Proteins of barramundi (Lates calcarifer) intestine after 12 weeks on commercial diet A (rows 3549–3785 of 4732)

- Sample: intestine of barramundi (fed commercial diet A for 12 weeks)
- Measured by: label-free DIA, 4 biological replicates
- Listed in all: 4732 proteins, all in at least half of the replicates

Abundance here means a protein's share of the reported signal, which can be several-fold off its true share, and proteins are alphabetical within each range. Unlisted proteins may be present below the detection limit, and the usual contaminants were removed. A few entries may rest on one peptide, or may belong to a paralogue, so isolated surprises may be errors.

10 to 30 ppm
- WWE domain-containing protein (A0A4W6BKH9)
- Serine/threonine-protein phosphatase CPPED1 (EC 3.1.3.16) (Calcineurin-like phosphoesterase domain-containing protein 1) (A0A4W6BL37)
- NACHT domain-containing protein (A0A4W6BMB5)
- Immunoglobulin subtype domain-containing protein (A0A4W6BMY9)
- ADP-ribosylation factor-like 9 (A0A4W6BQ36)
- LIM and cysteine-rich domains 1 (A0A4W6BS99)
- mitogen-activated protein kinase (EC 2.7.11.24) (A0A4W6C282)
- NACHT domain-containing protein (A0A4W6C5M7)
- AP complex subunit sigma (A0A4W6CAB3)
- NACHT domain-containing protein (A0A4W6CQ75)
- long-chain-fatty-acid--CoA ligase (EC 6.2.1.3) (Long-chain-fatty-acid--CoA ligase) (A0A4W6CZN7)
- Presenilin (EC 3.4.23.-) (A0A4W6D844)
- AHNAK nucleoprotein (A0A4W6DJ53)
- Proline, glutamate and leucine rich protein 1 (A0A4W6DPF0)
- C3/C5 convertase (A0A4W6DQS2)
- CRAL-TRIO domain-containing protein (A0A4W6DQU7)
- glycogenin glucosyltransferase (EC 2.4.1.186) (A0A4W6DZQ3)
- Methylmalonyl-CoA mutase, mitochondrial (EC 5.4.99.2) (Methylmalonyl-CoA isomerase) (A0A4W6E039)
- RHD domain-containing protein (A0A4W6E3L6)
- AIG1-type G domain-containing protein (A0A4W6E4X5)
- NACHT domain-containing protein (A0A4W6E8I0)
- chitinase (EC 3.2.1.14) (A0A4W6E9D5)
- RanBP-type and C3HC4-type zinc finger-containing protein 1 (EC 2.3.2.31) (A0A4W6EA56)
- Sodium channel protein (A0A4W6ECP8)
- C1q domain-containing protein (A0A4W6EK53)
- Ig-like domain-containing protein (A0A4W6ESK0)
- Protein LEG1 homolog (A0A4W6EWZ6)
- Zgc:65997 (A0A4W6EZ33)
- SH3 domain-containing protein (A0A4W6FD78)
- SIS domain-containing protein (A0A4W6FIK0)
- UTP3 small subunit processome component (A0A4W6FKD2)
- ArfGAP with SH3 domain, ankyrin repeat and PH domain 2b (A0A4W6FX00)
- Epidermal growth factor receptor pathway substrate 15 (A0A4W6G243)
- NACHT domain-containing protein (A0A4W6G2J2)
- Hepatoma-derived growth factor-related protein 2 (A0A4W6G331)
- C2 domain-containing protein (A0A4W6G3B5)
- Aminoadipate aminotransferase (AADAT)
- Alpha/beta hydrolase domain-containing protein 17C (EC 3.1.2.22) (ABHD17C)
- Annexin (anxa14)
- Apolipoprotein Ea (apoea)
- ArfGAP with RhoGAP domain, ankyrin repeat and PH domain 1 (ARAP1)
- Calcium-transporting ATPase (EC 7.2.2.10) (ATP2C1)
- BRISC and BRCA1-A complex member 1 (Mediator of RAP80 interactions and targeting subunit of 40 kDa) (New component of the BRCA1-A complex) (BABAM1)
- BAF nuclear assembly factor 1 (BANF1)
- BCAS3 microtubule associated cell migration factor (BCAS3)
- 3-methyl-2-oxobutanoate dehydrogenase (2-methylpropanoyl-transferring) (EC 1.2.4.4) (BCKDHB)
- CARD domain-containing protein (bcl10)
- 3-hydroxybutyrate dehydrogenase, type 1 (BDH1)
- BolA family member 2 (BOLA2)
- Protein BUD31 homolog (BUD31)
- Blood vessel epicardial substance (BVES)
- Complement component 1, s subcomponent (c1s.2)
- Calpain 5 (CAPN5)
- Caveolin (CAV2)
- Cyclin K (CCNK)
- Tetraspanin (CD81)
- CDP-diacylglycerol--inositol 3-phosphatidyltransferase (EC 2.7.8.11) (CDIPT)
- Cell division protein kinase 5 (CDK5)
- tRNA-t(6)A37 methylthiotransferase (EC 2.8.4.5) (CDKAL1)
- Phosphatidate cytidylyltransferase (EC 2.7.7.41) (CDS1)
- Cell migration inducing hyaluronidase 2 (CEMIP2)
- Cysteine and histidine-rich domain (CHORD) containing 1a (CHORDC1)
- Chloride channel, voltage-sensitive 2b (CLCN2)
- Cytochrome c oxidase assembly factor 3 (COA3)
- VWFA domain-containing protein (COL6A6)
- procollagen galactosyltransferase (EC 2.4.1.50) (COLGALT1)
- Carboxypeptidase E (CPE)
- Cleavage and polyadenylation specific factor 1 (CPSF1)
- Ceramide-1-phosphate transfer protein (Glycolipid transfer protein domain-containing protein 1) (cptp)
- CTR9 homolog, Paf1/RNA polymerase II complex component (CTR9)
- Cullin 1a (CUL1)
- D-2-hydroxyglutarate dehydrogenase, mitochondrial (EC 1.1.99.39) (D2HGDH)
- Debranching RNA lariats 1 (DBR1)
- 5'-(N(7)-methylguanosine 5'-triphospho)-[mRNA] hydrolase (EC 3.6.1.62) (dcp1b)
- Dimethylarginine dimethylaminohydrolase 1 (DDAH1)
- Sphingolipid delta(4)-desaturase DES1 (EC 1.14.19.17) (Degenerative spermatocyte homolog 1) (Dihydroceramide desaturase-1) (Retinol isomerase) (DEGS1)
- Density-regulated protein (DENR)
- DEP domain containing 5, GATOR1 subcomplex subunit (DEPDC5)
- Dehydrogenase/reductase 12-like a (dhrs12la)
- Dehydrogenase/reductase SDR family member 7B (Short-chain dehydrogenase/reductase family 32C member 1) (DHRS7B)
- ATP-dependent RNA helicase DHX29 (EC 3.6.4.13) (DEAH box protein 29) (DHX29)
- Diaphanous related formin 2 (DIAPH2)
- DnaJ homolog subfamily C member 22 (DNAJC22)
- DnaJ homolog subfamily C member 5 (Cysteine string protein) (DNAJC5)
- Eukaryotic translation initiation factor 4 gamma 2 (EIF4G2)
- ER membrane protein complex subunit 3 (EMC3)
- Endoplasmic reticulum membrane protein complex subunit 7 (ER membrane protein complex subunit 7) (EMC7)
- EMAP like 1 (EML1)
- Exocyst complex component 1 (EXOC1)
- Exocyst complex component 3 (EXOC3)
- Tissue factor (Coagulation factor III) (F3)
- Coagulation factor VIII associated (f8a)
- Fas associated factor family member 2 (FAF2)
- Protein FAM76B (FAM76B)
- Family with sequence similarity 91 member A1 (FAM91A1)
- Fibrinogen-like 2a (FGL2)
- GABA(A) receptor-associated protein b (gabarapa)
- Glucosidase alpha, neutral C (GANC)
- Glucosylceramidase (EC 3.2.1.45) (GBA1)
- GCS light chain (Gamma-ECS regulatory subunit) (Gamma-glutamylcysteine synthetase regulatory subunit) (Glutamate--cysteine ligase modifier subunit) (gclm)
- Guided entry of tail-anchored proteins factor 4 (GET4)
- Guanine nucleotide-binding protein subunit alpha (gna11b)
- Guanine nucleotide binding protein (G protein), beta polypeptide 3b (GNB3)
- Golgi-associated PDZ and coiled-coil motif containing (GOPC)
- Glycoprotein M6B (GPM6B)
- Guanylate cyclase soluble subunit beta-1 (EC 4.6.1.2) (Guanylate cyclase soluble subunit beta-3) (Soluble guanylate cyclase small subunit) (GUCY1B1)
- Very-long-chain (3R)-3-hydroxyacyl-CoA dehydratase (EC 4.2.1.134) (HACD2)
- Very-long-chain (3R)-3-hydroxyacyl-CoA dehydratase (EC 4.2.1.134) (HACD3)
- Histone acetyltransferase type B catalytic subunit (EC 2.3.1.48) (HAT1)
- Histidine triad nucleotide binding protein 2 (HINT2)
- Heterogeneous nuclear ribonucleoprotein D (HNRNPD)
- Huntingtin interacting protein K (HYPK)
- isopentenyl-diphosphate Delta-isomerase (EC 5.3.3.2) (IDI2)
- Insulin-like growth factor 2 receptor (IGF2R)
- inositol-polyphosphate 5-phosphatase (EC 3.1.3.56) (inpp5l)
- Integrator complex subunit 9 (INTS9)
- Interferon stimulated protein 15a (ISG-15a)
- E3 ubiquitin-protein ligase (EC 2.3.2.26) (itchb)
- histone acetyltransferase (EC 2.3.1.48) (KAT7)
- Kynurenine 3-monooxygenase (EC 1.14.13.9) (Kynurenine 3-hydroxylase) (KMO)
- HTH La-type RNA-binding domain-containing protein (larp1b)
- leucine--tRNA ligase (EC 6.1.1.4) (Leucyl-tRNA synthetase) (LARS2)
- Phospholysine phosphohistidine inorganic pyrophosphate phosphatase (EC 3.6.1.1) (LHPP)
- Complement factor properdin (LOC108873264)
- UDP-glucuronosyltransferase (EC 2.4.1.17) (LOC108876939)
- C-type lectin domain-containing protein (LOC108883044)
- Dynein cytoplasmic 1 intermediate chain 2 (LOC108883639)
- Heterogeneous nuclear ribonucleoprotein C (LOC108884283)
- SUEL-type lectin domain-containing protein (LOC108887406)
- pancreatic elastase II (EC 3.4.21.71) (LOC108891702)
- UDP-glucuronosyltransferase (EC 2.4.1.17) (LOC108892052)
- B30.2/SPRY domain-containing protein (LOC108896036)
- LIM zinc-binding domain-containing protein (LOC108899679)
- UPAR/Ly6 domain-containing protein (LOC108901709)
- MALT1 paracaspase (MALT1)
- Microtubule-associated protein (map4l)
- DNA replication licensing factor MCM7 (EC 3.6.4.12) (MCM7)
- Mediator of RNA polymerase II transcription subunit 24 (Mediator complex subunit 24) (MED24)
- Mitofusin 1b (MFN1)
- Mitochondrial ribosomal protein L39 (mrpl39)
- Large ribosomal subunit protein mL44 (MRPL44)
- Large ribosomal subunit protein mL45 (39S ribosomal protein L45, mitochondrial) (MRPL45)
- Large ribosomal subunit protein mL46 (MRPL46)
- Mitochondrial ribosomal protein S11 (MRPS11)
- Translation initiation factor IF-2, mitochondrial (MTIF2)
- Nicotinamide phosphoribosyltransferase (NAmPRTase) (EC 2.4.2.12) (nampt2)
- NADPH-dependent diflavin oxidoreductase 1 (EC 1.18.1.-) (NADPH-dependent FMN and FAD-containing oxidoreductase) (NDOR1)
- Nuclear factor 1 (NFIX)
- Pyrin domain-containing protein (nlrc3l)
- Nucleobindin-1 (NUCB1)
- NudC domain-containing protein 1 (NUDCD1)
- 1-alkyl-2-acetylglycerophosphocholine esterase (EC 3.1.1.47) (PAFAH1B2)
- Phosphatidylcholine transfer protein (PCTP)
- Programmed cell death protein 4 (PDCD4)
- 3-phosphoinositide-dependent protein kinase 1 (EC 2.7.11.1) (PDPK1)
- Phosphatidylinositol glycan anchor biosynthesis, class S (PIGS)
- Phosphatidylinositol glycan anchor biosynthesis class T (PIGT)
- phosphatidylinositol-4,5-bisphosphate 3-kinase (EC 2.7.1.153) (PIK3CD)
- PITH (C-terminal proteasome-interacting domain of thioredoxin-like) domain containing 1 (PITHD1)
- PH domain-containing protein (plekho2)
- DNA-directed RNA polymerases I and III subunit RPAC1 (POLR1C)
- Periostin, osteoblast specific factor b (POSTN)
- Protein phosphatase 1 regulatory subunit (PPP1R12A)
- Protein phosphatase 1 regulatory subunit 21 (Coiled-coil domain-containing protein 128) (KLRAQ motif-containing protein 1) (PPP1R21)
- Proteasome subunit alpha type (PSMA6)
- Proteasome 26S subunit, non-ATPase 10 (PSMD10)
- Phosphatidylinositol 3,4,5-trisphosphate 3-phosphatase and dual-specificity protein phosphatase PTEN (ptenb)
- Pumilio RNA-binding family member 3 (PUM3)
- Pseudouridine synthase 1 (PUS1)
- RAB5B, member RAS oncogene family (rab5b)
- RAB9A, member RAS oncogene family (RAB9A)
- RAB GTPase activating protein 1 (RABGAP1)
- UV excision repair protein RAD23 (RAD23A)
- Ring-box 1, E3 ubiquitin protein ligase (RBX1)
- Retinol dehydrogenase 14b (RDH14)
- Regulator of MON1-CCZ1 (RMC1)
- Ro60, Y RNA binding protein (RO60)
- Ribosomal protein L22-like 1 (RPL22L1)
- Ribosomal protein S6 kinase (EC 2.7.11.1) (RPS6KA4)
- Ribosomal protein S6 kinase (EC 2.7.11.1) (rps6kb1b)
- Regulatory associated protein of MTOR complex 1 (RPTOR)
- Reticulon (RTN1)
- Reticulon 4 interacting protein 1 (RTN4IP1)
- Scinderin like a (scinla)
- Sodium channel subunit beta-1 (SCN1B)
- Succinate dehydrogenase [ubiquinone] cytochrome b small subunit (SDHD)
- Selenoprotein T (SELENOT)
- Splicing factor 3b, subunit 6 (SF3B6)
- Galectin (si:ch211-10a23.2)
- Si:ch211-198a12.6 (si:ch211-198a12.6)
- Src kinase-associated phosphoprotein 1 (SKAP1)
- Src kinase associated phosphoprotein 2 (SKAP2)
- Solute carrier family 12 member 6 (SLC12A6)
- Solute carrier family 22 member 18 (slc22a18)
- Major facilitator superfamily (MFS) profile domain-containing protein (slc2a3b)
- Solute carrier family 3 member 1 (SLC3A1)
- Solute carrier family 5 member 8, like (slc5a8l)
- Transporter (SLC6A8)
- SWI/SNF related, matrix associated, actin dependent regulator of chromatin, subfamily a, member 5 (SMARCA1)
- Sphingomyelin phosphodiesterase acid like 3B (SMPDL3B)
- U1 small nuclear ribonucleoprotein A (SNRPA)
- SNW domain-containing protein 1 (SNW1)
- Maspardin (SPG21)
- Signal recognition particle 14 kDa protein (SRP14) (SRP14)
- STAM binding protein b (STAMBP)
- Double-stranded RNA-binding protein Staufen homolog 2 (STAU2)
- Sulfatase modifying factor 1 (SUMF1)
- Symplekin scaffold protein (SYMPK)
- Synaptopodin 2 (SYNPO2)
- THUMP domain containing 1 (THUMPD1)
- THUMP domain containing 3 (THUMPD3)
- TIP41-like protein (TIPRL)
- Tight junction protein 2a (zona occludens 2) (TJP2)
- Tropomodulin 1 (TMOD1)
- Tumor necrosis factor, alpha-induced protein 8-like 3 (TNFAIP8L3)
- Transportin 2 (TNPO2)
- Tpd52 like 1 (TPD52L1)
- Thiamin pyrophosphokinase 2 (tpk2)
- Trafficking protein particle complex subunit 11 (TRAPPC11)
- Trafficking protein particle complex subunit 5 (TRAPPC5)
- tRNA (guanine(10)-N2)-methyltransferase homolog (tRNA guanosine-2'-O-methyltransferase TRM11 homolog) (TRMT11)
- tRNA selenocysteine-associated protein 1 (trnau1apb)
- Tyrosine-protein kinase (EC 2.7.10.2) (TYK2)
- NEDD8-activating enzyme E1 catalytic subunit (EC 6.2.1.64) (UBA3)
- Ubiquitin-protein ligase E3A (EC 2.3.2.26) (UBE3A)
- Ubiquilin 4 (UBQLN4)
- Upstream binding transcription factor, like (ubtfl)
- Ufm1-specific protease 2 (UFSP2)
- WASH complex subunit 5 (WASH complex subunit strumpellin) (WASHC5)
- WD repeat domain 13 (WDR13)
- Pre-mRNA-splicing regulator WTAP (Female-lethal(2)D homolog) (WT1-associated protein) (Wilms tumor 1-associating protein) (WTAP)
- 5'-3' exoribonuclease 1 (EC 3.1.13.-) (XRN1)
- Protein archease (ZBTB8OS)
- C-factor isoform X1 (zgc:110339)
- Apoptosis regulator BAX (zgc:153993)
- Zgc:172121 (zgc:172121)
- Zinc finger ZZ-type and EF-hand domain containing 1 (ZZEF1)